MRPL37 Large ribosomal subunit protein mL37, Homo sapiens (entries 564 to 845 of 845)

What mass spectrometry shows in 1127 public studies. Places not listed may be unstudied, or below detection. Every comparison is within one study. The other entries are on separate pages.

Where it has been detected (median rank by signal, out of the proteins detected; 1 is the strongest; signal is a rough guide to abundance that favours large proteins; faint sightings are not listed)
• SNU-423 cells	#2900 of 6600 (1 study)
• PeTa cells	#2100 of 3700 (1 study)
• monocytes	#1900 of 2800 (1 study)
• temporal cortex	#2300 of 4300 (1 study)
• RCC4 cells	#2800 of 6300 (1 study)
• SUP-T1 cells	#2000 of 3100 (1 study)
• SK-MEL-239 cells	#2500 of 4700 (1 study)
• Flp-In 293 cells	#3100 of 7700 (1 study)
• mature monocyte-derived dendritic cells (Homo sapiens with human herpesvirus 2)	#2200 of 3800 (1 study)
• T-ALL cells	#3100 of 7500 (1 study)
• brain organoids (Homo sapiens with Oropouche virus)	#2600 of 5200 (1 study)
• monocytes (Homo sapiens with Zika virus)	#1900 of 2800 (1 study)
• MDA-MB-415 cells	#2300 of 4000 (1 study)
• iPSC-derived macrophages	#2400 of 4500 (4 studies, 1500 to 2800)
• MKL-1 cells (Homo sapiens with Merkel cell polyomavirus)	#2300 of 3900 (1 study)
• NCI-H1650 cells	#2100 of 3300 (1 study)
• telencephalic organoids	#2800 of 5900 (1 study)
• skin	#2700 of 5200 (3 studies, 1700 to 3400)
• 2102Ep cells	#2100 of 3200 (1 study)
• dental pulp stem cells	#2400 of 4400 (1 study)
• nasal mucosa	#2300 of 4000 (1 study)
• hepatocyte spheroids	#2200 of 3700 (1 study)
• MRC-5 cells (Homo sapiens with Simian adenovirus Y25 with Severe acute respiratory syndrome coronavirus 2)	#2900 of 5900 (1 study)
• adipose-derived stem cells	#2100 of 3100 (1 study)
• BJ-5ta cells	#3000 of 6400 (1 study)
• frontal cortex	#2800 of 5500 (2 studies, 2600 to 3000)
• brain	#2800 of 5700 (2 studies, 2700 to 2900)
• bone marrow stromal stem cells	#2300 of 3700 (1 study)
• pluripotent stem cell-derived neurons	#2400 of 4100 (1 study)
• right atrial appendage	#2400 of 3900 (1 study)
• skull bone marrow	#2500 of 4300 (1 study)
• gingival fibroblasts (Homo sapiens with Human alphaherpesvirus 1)	#2700 of 5200 (1 study)
• HGEK-16 gingival keratinocytes (Homo sapiens with Aggregatibacter aphrophilus with Aggregatibacter actinomycetemcomitans)	#2200 of 3300 (1 study)
• KARPAS-45 cells	#2200 of 3400 (1 study)
• MRC-5 cells	#2900 of 5900 (1 study)
• H9 embryonic stem cells	#2600 of 4600 (1 study)
• kidney tubules	#2700 of 5000 (1 study)
• meibomian gland carcinoma cells	#2300 of 3800 (1 study)
• tonsil	#2700 of 5000 (1 study)
• Tig120 fibroblasts	#2200 of 3500 (1 study)
• CD4+CCR6+ T cells	#2700 of 5000 (1 study)
• HFFF-TERT fibroblasts	#3200 of 6900 (2 studies, 2800 to 3500)
• double-positive cells	#2900 of 5800 (1 study)
• HFFF-TERT fibroblasts (Homo sapiens with Vaccinia virus)	#3200 of 6900 (2 studies, 3000 to 3400)
• neurons	#2900 of 5800 (1 study)
• mature monocyte-derived dendritic cells	#2400 of 3800 (1 study)
• low-grade serous ovarian carcinoma cell lines	#2900 of 5500 (1 study)
• HSB-2 cells	#2200 of 3300 (1 study)
• HMEC-1 cells	#2300 of 3300 (1 study)
• monocyte-derived mature dendritic cells	#2400 of 3900 (1 study)
• pancreatic tumor	#3600 of 8200 (2 studies, 2600 to 4500)
• thoracic aorta	#3300 of 6800 (1 study)
• K029A cells	#3200 of 6600 (1 study)
• cerebral cortex	#3100 of 6100 (2 studies)
• P12-ICHIKAWA cells	#2300 of 3300 (1 study)
• hippocampus	#2900 of 5300 (1 study)
• HK-2 cells	#2700 of 4600 (2 studies, 2500 to 3000)
• substantia nigra	#2900 of 5000 (2 studies, 2300 to 3400)
• nasal epithelium ALI culture	#2700 of 4300 (1 study)
• liver	#2900 of 4900 (15 studies, middle half 2500 to 3000)
• white matter	#3500 of 6900 (1 study)
• Huh7 xenograft tumor (Homo sapiens with Mus musculus)	#2800 of 4400 (1 study)
• mature monocyte-derived dendritic cells (Homo sapiens with human herpesvirus 1)	#2600 of 3800 (1 study)
• CA1 region of hippocampus	#3100 of 5300 (1 study)
• cerebellum	#2600 of 3800 (1 study)
• fibroblasts (Homo sapiens with Murine respirovirus)	#3600 of 7300 (1 study)
• coronary artery smooth muscle cells	#2700 of 4000 (1 study)
• nasal epithelium ALI culture (Homo sapiens with Severe acute respiratory syndrome coronavirus 2)	#2800 of 4300 (1 study)
• subcutaneous adipose tissue	#2600 of 3900 (1 study)
• MFM223 and MDA-MB-231 cells	#3500 of 6900 (1 study)
• primary hepatocytes	#3100 of 5400 (2 studies, 2800 to 3500)
• thyroid gland	#2700 of 4100 (2 studies, 2600 to 2900)
• monocyte-derived mature dendritic cells (Homo sapiens with Human alphaherpesvirus 1)	#2700 of 3900 (1 study)
• oral squamous cell carcinoma	#2900 of 4600 (1 study)
• synovial membrane	#3600 of 7000 (1 study)
• LM2 cells	#3700 of 7400 (1 study)
• HCC1937 cells	#2800 of 4100 (1 study)
• iPSC-derived midbrain progenitor cells	#3600 of 6700 (1 study)
• myotubes	#3100 of 4800 (1 study)
• LX-2 cells	#3800 of 7300 (2 studies, 3000 to 4700)
• 2-cell embryo	#3600 of 6100 (1 study)
• urothelial cells	#4000 of 7500 (1 study)
• urothelial cells (Homo sapiens with BK polyomavirus)	#4000 of 7500 (1 study)
• head and neck squamous cell carcinoma tumor	#4500 of 9200 (1 study)
• testis	#3600 of 5700 (1 study)
• renal proximal tubular epithelial cells (Homo sapiens with BK polyomavirus)	#4100 of 7500 (1 study)
• tumor	#3800 of 6200 (1 study)
• perirhinal cortex	#3400 of 4900 (1 study)
• pleura	#3700 of 5500 (1 study)
• renal proximal tubular epithelial cells	#4300 of 7500 (1 study)
• KBM-7 cells	#4600 of 7500 (1 study)

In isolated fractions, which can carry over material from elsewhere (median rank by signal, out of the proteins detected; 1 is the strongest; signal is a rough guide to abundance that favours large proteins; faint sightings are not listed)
• HEK293T cells, mitoribosomes	#2 of 580 (1 study)
• HEK293 cells, polysome fractions 9-10	#190 of 2900 (1 study)
• HCT116 cells, mitochondria	#210 of 2700 (1 study)
• SH-SY5Y cells, mitochondria	#230 of 3000 (1 study)
• melanoma cells, 40S ribosomal subunits	#99 of 460 (1 study)
• HEK293T cells, mitochondria	#280 of 2800 (3 studies, 130 to 300)
• HEK293 cells, mitochondria	#310 of 3100 (6 studies, 110 to 820)
• mammary epithelial cells, ribosomes	#160 of 880 (1 study)
• MDA-MB-231 cells, mitochondria	#260 of 2100 (1 study)
• DOK cells, migrasomes	#280 of 2300 (1 study)
• K562 cells, mitochondria	#370 of 3100 (1 study)
• U2OS cells, mitochondria	#320 of 2100 (1 study)
• SHEP21N cells, membranes	#400 of 3200 (1 study)
• U2OS cells, mitochondria-enriched membranes	#470 of 3900 (1 study)
• induced pluripotent stem cells, mitochondria-enriched membranes	#440 of 3300 (1 study)
• HEK293 cells, polysome fractions 11-20	#370 of 2300 (1 study)
• U2OS cells, mitochondrial membranes	#500 of 3600 (1 study)
• PC-3 cells, membranes	#620 of 4600 (1 study)
• HAP1 cells, mitochondria	#480 of 2700 (1 study)
• K562 cells, mitochondria soluble fraction	#450 of 2200 (1 study)
• pancreatic cancer cell lines, nucleus	#580 of 2800 (1 study)
• MOLM-13 cells, mitochondria	#510 of 2100 (1 study)
• fibroblasts, mitochondria	#560 of 2300 (1 study)
• HEK293F cells, microsomes	#700 of 3500 (1 study)
• fibroblasts, mitochondria-enriched membranes	#660 of 3100 (1 study)
• adipocytes, mitochondria	#540 of 2000 (1 study)
• SK-N-AS cells, plasma membrane	#800 of 4400 (1 study)
• HCT116 cells, nucleus	#870 of 4700 (1 study)
• HEK293 cells, exported nanoparticle-condensate complexes	#700 of 2500 (1 study)
• umbilical vein endothelial cells, mitochondria	#750 of 2900 (1 study)
• LAPC-4 cells, extracellular vesicles	#1100 of 5600 (1 study)
• angular gyrus, sarkosyl-insoluble fraction	#940 of 4000 (1 study)
• L363 cells, cell surface	#820 of 3000 (1 study)
• engineered vascular tissue, ECM-enriched extract (guanidine)	#1400 of 7800 (1 study)
• kidney organoids, cellular fraction	#1100 of 4100 (1 study)
• RPMI 8226 cells, cell surface	#970 of 3400 (1 study)
• fibroblasts, organelles	#1400 of 6700 (1 study)
• LNCaP cells, extracellular vesicles	#1100 of 3800 (1 study)
• HEK293F cells, nucleus	#1300 of 5100 (1 study)
• HEK293 cells, soluble fraction	#1200 of 4300 (1 study)
• engineered vascular tissue, soluble extract	#1800 of 8100 (1 study)
• IMR-90 cells, insoluble fraction	#1700 of 7300 (1 study)
• SK-N-BE(2)-C cells, plasma membrane	#1400 of 4900 (1 study)
• fibroblasts, organelles (Homo sapiens with Murine respirovirus)	#1800 of 6700 (1 study)
• fibroblasts, nucleus	#1800 of 6600 (1 study)
• fibroblasts, nucleus (Homo sapiens with Murine respirovirus)	#1800 of 6600 (1 study)
• glioblastoma cells, mitochondria-associated membranes	#2000 of 7500 (1 study)
• IMR-90 cells, soluble fraction	#2100 of 7100 (1 study)

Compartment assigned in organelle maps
• mitochondrion	U2OS cells, Flp-In 293 cells, MRC-5 cells, fibroblasts, HFFF2 cells, liver, HEK293 cells, SGBS adipocytes, THP-1 cells, iNeurons, iPSC-CMs, A549 cells

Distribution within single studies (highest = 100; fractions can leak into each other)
• EBV B lymphoblastoid cells cell surface 100, RS4;11 cells cell surface 96, BV-173 cells cell surface 73, BEL-1 cells cell surface 58, down to TOM-1 cells cell surface 20
• HL-60 cells 100, PLB-985 cells 71, OCI-AML3 cells 60, SD-1 cells 59, down to Kasumi-1 cells 29
• KYSE-270 cells 100, SU.86.86 cells 94, TT cells 87, COR-L24 cells 25
• fractions of trophectoderm stem cells: nanovesicles 100, whole 28
• CAL-33 cells 100, HEK293T cells 97, SK-N-AS cells 78, Jurkat cells 46
• HepG2 cells 100, HuH-1 cells 79, HuH-6 cells 71, PLC/PRF/5 cells 66, down to PH5CH hepatocytes 42
• MIA PaCa-2 cells 100, HPAC cells 77, Panc 10.05 cells 58, SW1990 cells 48, down to PANC-1 cells 35
• LNCaP cells 100, MCF7 cells 62, HepG2 cells 58, U2OS cells 39, down to Jurkat cells 13
• HepG2 cells 100, HuH-1 cells 79, Huh-6 cells 71, PLC/PRF/5 cells 65, down to PH5CH cells 42
• MCF10A cells 100, MDA-MB-231 cells 30, BT-549 cells 25
• fractions of HEK293T cells: whole 100, microsomes 61, REEP5-positive ER membrane vesicles 42
• fractions of MDA-MB-231 cells: motile vesicles 100, blebbisomes 51, large extracellular vesicles 16, small extracellular vesicles 2

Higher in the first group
• human 22Rv1 prostate cancer cells vs human RWPE-1 benign prostate epithelial cells; 22Rv1 prostate cancer cells vs benign RWPE-1 cells, both in MEM: 1.7-fold (n=3)
• human A1847 ovarian cancer cells; thalidomide-degrader-resistant vs parental: 1.5-fold (n=4)
• primary B cells isolated from human peripheral blood and cultured; EBV infection (4 days) vs uninfected: 1.6-fold (n=3)
• primary B cells isolated from human peripheral blood and cultured; EBV infection (7 days) vs uninfected: 1.7-fold (n=3)
• primary B cells isolated from human peripheral blood and cultured; EBV infection (14 days) vs uninfected: 1.6-fold (n=3)
• primary B cells isolated from human peripheral blood and cultured; EBV infection (28 days) vs uninfected: 1.5-fold (n=3)
• human bone marrow-derived mesenchymal stromal cells expanded in culture; adipogenic differentiation (14 days) vs undifferentiated: 1.9-fold (n=5)
• surgically resected breast tissue from patients with triple-negative breast cancer; triple-negative breast tumor vs matched adjacent non-tumor tissue: 1.9-fold (n=9)
• 10-week cortical organoids differentiated from human induced pluripotent stem cells vs human induced pluripotent stem cells (UCLiOO017-A-1 line); cortical organoids (BrainPhys medium) vs undifferentiated iPSCs: 1.6-fold (n=3)
• human neocortex-derived neuroepithelial stem cell cultures; 60 days of differentiation vs undifferentiated stem cells: 1.6-fold (n=3)
• human neocortex-derived neuroepithelial stem cell cultures; 90 days of differentiation vs undifferentiated stem cells: 1.7-fold (n=3)
• adipocytes differentiated in culture from stromal vascular fraction cells of human subcutaneous adipose tissue; rosiglitazone vs solvent control: 2.2-fold (n=7)
• human HCT116 colorectal cancer cells; BRG1 knockout after 8 months vs early time point: 1.7-fold (n=2)
• human HFF-1 foreskin fibroblasts; HCMV infection (72 h) vs mock, in wild-type cells: 1.5-fold (n=4)
• human HMC3 microglial cells; narciclasine (24 h) vs DMSO: 1.7-fold (n=3)
• human HMC3 microglial cells; Torin2 (24 h) vs DMSO: 1.6-fold (n=3)
• human induced pluripotent stem cells 201B7 vs human dermal fibroblasts HDF1388 in culture; iPSC 201B7 vs parental dermal fibroblasts: 1.9-fold (n=3)
• human iPSC-derived cardiomyocytes; day 60 vs day 5 of maturation, cTnC D65A mutant: 2-fold (n=3)
• human Ff-I01 iPSCs differentiated into hepatocyte-like cells in 2D culture; day 17 of differentiation vs day 0 iPSCs: 1.7-fold (n=2)
• human K562 chronic myeloid leukemia cells and their imatinib-resistant derivative ImR; imatinib-resistant ImR vs parental K562, both drug-free: 1.6-fold (n=4)
• liver tissue from patients with hepatocellular carcinoma; hepatocellular carcinoma tumor vs adjacent non-tumor tissue: 3.3-fold (n=124)
• formalin-fixed paraffin-embedded liver tissue from patients with hepatocellular carcinoma; lymphocyte-rich hepatocellular carcinoma vs adjacent normal tissue: 1.8-fold (n=13)
• immune cell-depleted cell pellets (tumor, hepatocyte and stromal cells) from liver tissue of patients with hepatocellular carcinoma; hepatocellular carcinoma tumor vs adjacent non-tumorous liver: 3-fold (n=29)
• human LNCaP prostate cancer cells vs human RWPE-1 benign prostate epithelial cells; LNCaP prostate cancer cells vs benign RWPE-1 cells, both in MEM: 1.9-fold (n=3)
• formalin-fixed paraffin-embedded pancreas tissue from people; acinar cell carcinoma vs normal: 1.9-fold (n=9)
• formalin-fixed paraffin-embedded pancreas tissue from people; pancreatoblastoma vs normal: 1.7-fold (n=9)
• pancreatic cells differentiated in vitro from human embryonic stem cell line HUES8; day 59 duct-like organoids vs day 13 pancreatic progenitors: 1.4-fold (n=3)

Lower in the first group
• differentiated polarized monolayers of human ARPE-19 cells; LPS (24 h) vs untreated: 3.6-fold (n=3)
• human BE(2)-C MYCN-amplified neuroblastoma cells; MitoQ vs untreated: 1.8-fold (n=3)
• chromatin fraction of human BLaER1 cells; 24 h after induction vs uninduced, both DMSO vehicle: 1.5-fold (n=3)
• human BT-549 breast cancer cells vs human MCF-10A breast epithelial cells; BT-549 triple-negative breast cancer cells vs non-tumorigenic MCF-10A cells: 3.9-fold (n=9)
• human BxPC-3 pancreatic ductal adenocarcinoma cells; RS-35d (20 µM, 24 h) vs DMSO vehicle: 2-fold (n=3)
• cultured human cancer cells; IMT1 (24 h) vs untreated: 2.3-fold (n=5)
• cultured human cancer cells; IMT1 (48 h) vs untreated: 3-fold (n=5)
• cultured human cancer cells; IMT1 (96 h) vs untreated: 3.9-fold (n=5)
• human cerebral organoids derived from stem cells; day 43 vs day 0 of differentiation: 1.4-fold (n=4)
• human cerebral organoids derived from stem cells; day 70 vs day 0 of differentiation: 1.6-fold (n=4)
• human cerebral organoids derived from stem cells; day 120 vs day 0 of differentiation: 1.8-fold (n=4)
• human neural stem cells differentiated in culture for 14 days vs human neural stem cells in culture; 14 days of differentiation (PBS) vs undifferentiated: 1.5-fold (n=3)
• human DU145 prostate cancer cells; GC7 vs untreated: 8.5-fold (n=3)
• human HCT116 colon cancer cells; 20 µM berberine vs DMSO control: quantified only in control (n=3, technical repeats)
• human HCT116 colon cancer cells; 40 µM berberine vs DMSO control: quantified only in control (n=3, technical repeats)
• human HEK293 cells grown on glucose medium; Orf9b expression vs mock, in TOM70 knockdown cells: 2.1-fold (n=4)
• human HEK293 cells; MFN2 knockout vs wild type: 1.7-fold (n=5)
• human HEK293 cells; COX6B1 knockout vs wild type: 2.1-fold (n=3)
• human HEK293 cells; ATP5F1B knockout vs wild type: 2.2-fold (n=3)
• human HEK cells with inducible His-tagged SPG7; doxycycline-induced SPG7 E409Q vs uninduced (DMSO): 2.9-fold (n=5)
• human HEK293T cells; chronic heat stress 39 °C for 4 days vs 37 °C, Hsp90α knockout: 1.9-fold (n=3)
• human HEK293T cells; chronic heat stress 39 °C for 4 days vs 37 °C, Hsp90β knockout: 1.6-fold (n=3)
• human induced pluripotent stem cells undergoing hepatogenic differentiation; day 12 of hepatogenic differentiation vs day 0 undifferentiated: 2-fold (n=4)
• immature hepatocytes (day 16 of differentiation) derived from human embryonic stem cells; HNF4A DNA-binding domain deletion vs wild type, at day 16: 1.8-fold (n=4)
• human HepG2 hepatoma cells; diclofenac plus interleukin-6 vs interleukin-6 alone: 1.5-fold (n=3)
• immortalized human gingival keratinocyte HGEK-16 cells; HK83 Δtle5 Δglh vs wild-type HK83, both with A. actinomycetemcomitans JP2: 1.7-fold (n=6)
• human HT-1080 fibrosarcoma cells; elesclomol with CuCl2 vs vehicle (DMSO): 1.5-fold (n=3)
• human HT-29 colorectal adenocarcinoma cells; 25 µM mitragynine (24 h) vs DMSO vehicle: 1.6-fold (n=5)
• human HT-29 colorectal adenocarcinoma cells; 50 µM mitragynine (24 h) vs DMSO vehicle: 1.5-fold (n=5)
• human imBMEP-A immortalized bone marrow erythroid progenitor cells; day 7 vs day 0 of differentiation: 2.8-fold (n=8)
• proliferative early-passage human IMR90 lung fibroblasts; hydrogen peroxide (2 h, lysed 24 h later) vs untreated: 2.8-fold (n=3)
• H9 human embryonic stem cells differentiating into induced neurons by NGN2 induction; day 12 vs day 0 of neuronal differentiation: 1.4-fold (n=2)
• human iPSC-derived NGN2-induced glial-free excitatory neurons (igNeurons) differentiated from iPSCs; 9 days of differentiation vs undifferentiated iPSCs: 1.6-fold (n=3)
• human iPSC-derived (KOLF2.1J) neurons differentiated for 21 days; HSV-1 (MOI 0.1, 5 days) vs mock infection: 1.6-fold (n=3)
• lysosomes isolated by Lyso-IP from human K562 CRISPRi cells (total lysosomal extract); MYLIP knockdown vs non-targeting control: 1.3-fold (n=3)
• human LNCaP prostate cancer cells; GC7 vs untreated: 3.5-fold (n=3)
• human LUHMES cells differentiated towards neurons in culture; day 15 of differentiation vs day 0, wild type: 1.7-fold (n=3)
• human MDA-MB-231 breast cancer cells; Melbourne Medium vs conventional DMEM, both in 2D culture: 1.7-fold (n=4)
• human MDA-MB-231 triple-negative breast cancer cells; TR-57 (150 nM, 48 h) vs DMSO vehicle: 3.1-fold (n=11)
• human MDA-MB-231 breast cancer cells vs human MCF-10A breast epithelial cells; MDA-MB-231 triple-negative breast cancer cells vs non-tumorigenic MCF-10A cells: 3.3-fold (n=9)
• human MOLM-14 acute myeloid leukemia cells; 100 nM crenolanib vs DMSO control: 1.5-fold (n=3)
• 3D neural stem cell spheroids derived from human SBAD2 iPSCs by neural induction vs human SBAD2 induced pluripotent stem cells; day 21 neural stem cells vs day 0 iPSCs: 1.5-fold (n=5)
• human high-grade serous ovarian cancer cells; BCL2 inhibitor (72 h) vs DMSO: 1.5-fold (n=3)
• human PC3 cells; compound T (48 h) vs DMSO: 2.1-fold (n=3)
• neurons differentiated from human pluripotent stem cells; fragile X syndrome vs control: 1.6-fold (n=4)
• human RD embryonal rhabdomyosarcoma cells; STAU1 knockdown vs control: 1.5-fold (n=3)
• human ReNcell neural stem cells differentiated into neurons; day 18 vs day 0 of neuronal induction, 3D culture: 1.3-fold (n=2)
• in vitro differentiated human SGBS adipocytes; 10 µM TBBPA vs DMSO (8 days): 3.2-fold (n=4)
• human SH-SY5Y neuroblastoma cells; retinoic acid (7 days) vs vehicle: 1.8-fold (n=3)
• human U1 promonocytic cells latently infected with HIV-1; DON vs untreated: 1.3-fold (n=3)
• human U1 promonocytic cells latently infected with HIV-1; DON plus prostratin vs untreated: 1.3-fold (n=3)
• chromatin fraction of human U2OS cells; H2O2 (60 min) vs untreated: 1.5-fold (n=4)

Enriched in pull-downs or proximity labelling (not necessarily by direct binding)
• anti-FLAG pull-downs from human AC16 cardiomyocytes; FLAG-PLIN5 pull-down vs FLAG-β-Gal pull-down: 4.9-fold (n=3)
• anti-FLAG pull-downs from human AC16 cardiomyocytes; FLAG-PLIN5(Δ461-463) pull-down vs FLAG-β-Gal pull-down: 3.6-fold (n=3)
• GFP pull-downs from chromatin-enriched fractions of human cells; GFP-ELOF1 pull-down vs GFP alone, after UV: quantified only in ELOF1 UV (n=4)
• GFP pull-downs from chromatin-enriched fractions of human cells; mutant GFP-ELOF1 pull-down vs GFP alone, after UV: quantified only in ELOF1 mutant UV (n=4)
• RNA pull-downs from nuclear extract of human cultured cells; modified AMANZI A RNA pull-down vs sense control RNA pull-down: quantified only in AMANZI A modified (n=3)
• RNA pull-downs from nuclear extract of human cultured cells; unmodified AMANZI A RNA pull-down vs sense control RNA pull-down: quantified only in AMANZI A unmodified (n=3)
• neutravidin pull-downs of clicked probe-labeled proteins from human epithelial cancer cells; x-alk-IAA probe with UV vs DMSO vehicle: quantified only in x-alk-IAA UV (n=4)
• BioID streptavidin pull-downs of BirA*-ARGLU1 from human Flp-In T-REx 293 cells vs streptavidin pull-downs of BirA* control from human Flp-In T-REx 293 cells; BirA*-ARGLU1 pull-down vs BirA* alone, both vehicle-treated: 16-fold (n=2)
• immunoprecipitates from cytoplasmic extracts of human HCT116 cells; hnRNP U immunoprecipitation vs control IgG: quantified only in hnRNP U IP (n=4)
• immunoprecipitates from human HCT116 colon carcinoma cells; anti-p62 immunoprecipitation vs IgG control, tetrasomy 5 cells with bafilomycin A1: quantified only in 5/4 p62 BafA1 (n=4)
• poly(A) RNA-bound proteins from mitochondria isolated from 4-thiouridine-labelled human HEK293e cells; UV crosslinked vs non-crosslinked: quantified only in crosslinked (n=3)
• anti-FLAG pull-downs from human HEK293 cells stably expressing FLAG-HA-tagged proteins; KAT6A wild-type pull-down vs GFP alone: quantified only in KAT6A wild-type (n=2)
• streptavidin pull-downs of biotinylated proteins from mitochondria of human HEK293 Flp-In T-REx cells expressing BirA* fusions; GTPBP8-BirA* vs mitochondrial targeting sequence-BirA* control: 15-fold (n=3)
• streptavidin pull-downs of biotinylated proteins from mitochondria of human HEK293 Flp-In T-REx cells expressing BirA* fusions; GTPBP8 S124A-BirA* vs mitochondrial targeting sequence-BirA* control: 5.5-fold (n=3)
• streptavidin pull-downs of biotin-labelled proteins from human HEK293 cells expressing mitochondrial matrix-targeted APEX2; MTS-APEX2 labelling pull-down vs negative control: 18-fold (n=3)
• streptavidin pull-downs of biotinylated proteins from human HEK293 cells expressing split-TurboID constructs; RAB5C-SAMM50 split-TurboID vs SAMM50 C-terminal half alone, steady state: quantified only in RAB5C-SAMM50 split (n=3)
• streptavidin pull-downs of biotinylated proteins from human HEK293 Flp-In cells expressing TurboID-RNF10 vs streptavidin pull-downs of biotinylated proteins from human HEK293 Flp-In cells expressing TurboID-eGFP; TurboID-RNF10 (24 h) pull-down vs TurboID-eGFP (6 h induction) pull-down: 3.9-fold (n=3)
• Halo-tag affinity purifications from transiently transfected human 293T cells; Halo-SAP25 1-200 pull-down vs Halo alone: quantified only in SAP25 1-200 (n=2)
• anti-FLAG pull-downs from human HEK293T cells; NDUFAB1-FLAG pull-down vs wild-type control pull-down: 3.1-fold (n=3)
• anti-FLAG pull-downs from mitochondria of human HEK293T Flp-In T-REx cells; GTPBP5::FLAG pull-down vs control HEK293T FLAG pull-down: 32-fold (n=2)
• Strep-Tactin pull-downs from human HEK293T cell lysate; H1.2 pull-down vs empty beads: 38-fold (n=3)
• Strep-tag pull-downs from human HEK293T cell lysate with recombinant H1.2 bait vs Strep-tag pull-downs from human HEK293T cell lysate with no bait protein; H1.2 pull-down vs beads only: 130-fold (n=3)
• anti-FLAG/STREP affinity purifications from human HEK293T cells; FLAG-STREP-Elongin-C/MYC-Elongin-B pull-down vs FLAG-STREP empty vector pull-down: 3.3-fold (n=3)
• anti-FLAG pull-downs from human HEK293T cells transfected with 3xFLAG-tagged constructs; 3xFLAG-SidL-H571A pull-down vs 3xFLAG-GFP pull-down: quantified only in SidL-H571A bait (n=3)
• anti-FLAG pull-downs from human HEK293T cells; Flag-YTHDC1 pull-down vs empty vector pull-down: 8.7-fold (n=3)
• anti-ERα RIME pull-downs from human HepG2 cells stably expressing wild-type ERα vs IgG control RIME pull-downs from human HepG2 cells stably expressing ERα; ERα pull-down vs IgG control, wild-type ERα vehicle: quantified only in WT vehicle (n=2)
• anti-HA pull-downs from human Huh7.5 hepatoma cells; HA-tagged IGF2BP2 pull-down vs empty-vector control pull-down, mock-infected: quantified only in IGF2BP2 mock (n=5)
• anti-HA pull-downs from human Huh7.5 hepatoma cells; HA-tagged IGF2BP2 pull-down vs empty-vector control pull-down, Zika virus-infected: quantified only in IGF2BP2 ZIKV (n=5)
• ChIRP pull-downs with HOTAIR probes from UV-crosslinked human MCF7 cells vs ChIRP pull-downs with LacZ control probes from UV-crosslinked human MCF7 cells; HOTAIR probe pull-down vs LacZ probe pull-down: 200-fold (n=3)
• RIME pull-downs from human MCF-7 cells; ERα pull-down vs IgG, both DMSO-treated: quantified only in ER DMSO (n=4)
• RIME pull-downs from human MCF-7 cells; ERα pull-down vs IgG, both dTRIM24-treated: quantified only in ER dTRIM24 (n=4)
• RIME pull-downs from human MCF7 cells; anti-ER pull-down vs rabbit IgG, both Nutlin-treated: 13-fold (n=4)
• anti-GFP pull-downs from human MDA-MB-231 cells expressing SRSF7-GFP vs anti-GFP pull-downs from human MDA-MB-231 cells expressing GFP; SRSF7-GFP pull-down vs GFP alone, both with DMSO-free untreated cells: 3.4-fold (n=4)
• ChIRP pull-downs from human OMM1 uveal melanoma cells; SAMMSON probe pull-down vs LacZ control probe pull-down: quantified only in SAMMSON probe (n=3)
• RNA-binding protein eRIC pull-downs from cultured patient-derived human osteosarcoma cells; UV crosslinked vs non-crosslinked: 5.5-fold (n=8)
• anti-V5 pull-downs from human OVCAR5 ovarian cancer cells; V5-CT45 pull-down vs V5 alone: 2.2-fold (n=3)
• anti-HA pull-downs from human SH-SY5Y cells stably expressing HA-FLAG-tagged proteins; HA-FLAG-CCNF pull-down vs HA-FLAG-TBC1D7 pull-down: 3.2-fold (n=3)

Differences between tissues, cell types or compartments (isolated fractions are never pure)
• archival FFPE triple-negative breast cancer tissue, laser-microdissected cellular neighborhoods; immune-enriched vs tumor-enriched cellular neighborhood: 2-fold lower (n=4)
• Homo sapiens CD4+ T cells; membrane/organelle fraction vs cytosol, resting cells: 3.6-fold higher (n=3)
• Homo sapiens cultured cells; nucleus vs cytoplasm in mock-infected cells: 2-fold lower (n=4)
• Homo sapiens foreskin fibroblasts; nuclear vs cytoplasmic fraction, mock-infected: 2.7-fold lower (n=3)
• Homo sapiens HEK293F cells; nuclear fraction vs cytoplasmic fraction: 2.1-fold higher (n=4)
• human HEK293T cells expressing cleavable epitope-tagged REEP5; microsomes vs cell lysate: 1.7-fold lower (n=3)
• human HEK293T cells expressing cleavable epitope-tagged SEC61b; microsomes vs cell lysate: 1.8-fold lower (n=3)
• Homo sapiens; HepG2 cells vs PH5CH hepatocytes: 2.3-fold higher (n=3)
• Homo sapiens; hiPS cells vs HEK293 cells, both carrying inducible KRAB-dCas9: 2-fold lower (n=3)
• Homo sapiens iPSC-derived cortical neurons; neurites vs somata, wild-type ZNF804A: 1.7-fold lower (n=5)
• extracellular vesicles from human MDA-MB-231 breast cancer cells; MoVes vs small EVs: 58-fold higher (n=3)
• Homo sapiens; ductal organoids vs exocrine tissue: 4.3-fold higher (n=2)
• Homo sapiens; SCC-25 cells vs HSC-6 cells: 1.6-fold lower (n=3)
• Homo sapiens trophectoderm stem cells; extruded nanovesicles vs whole cell lysate: 2.7-fold higher (n=5)